Title: Cryptococcus neoformans CNAG_02091 – Nucleosome assembly protein 1-like 1

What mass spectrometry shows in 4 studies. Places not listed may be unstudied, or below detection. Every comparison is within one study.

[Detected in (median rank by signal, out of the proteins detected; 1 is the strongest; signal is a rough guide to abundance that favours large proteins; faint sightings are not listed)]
- cultured cells [#320 of 2700 (3 studies, 240 to 340)]

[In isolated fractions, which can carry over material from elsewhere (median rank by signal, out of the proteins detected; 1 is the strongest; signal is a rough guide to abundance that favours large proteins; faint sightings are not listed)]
- cultured cells, cytoplasm [#190 of 820 (1 study)]

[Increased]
- DMEM at 37°C and 5% CO2 vs YPD at 30°C, wild type, in Cryptococcus neoformans KN99 cells: 1.9x (n=4)